Mycolicibacterium smegmatis MSMEG_1770, CsbD-like domain-containing protein

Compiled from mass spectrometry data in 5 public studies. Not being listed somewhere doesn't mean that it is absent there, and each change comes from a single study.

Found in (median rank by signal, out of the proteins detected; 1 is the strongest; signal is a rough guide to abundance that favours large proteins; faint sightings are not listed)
cultured cells: no. 490 of 3600 (5 studies, 140 to 1900)

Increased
Mycolicibacterium smegmatis MC2 155 cultures grown in 7H9 medium | heat shock 45 °C for 3 h vs 37 °C, wild type | 1.6× (n=3)

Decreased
Mycolicibacterium smegmatis wild-type cells grown to mid-log phase in 7H9 medium | riboflavin supplementation vs none | 1.5× (n=3)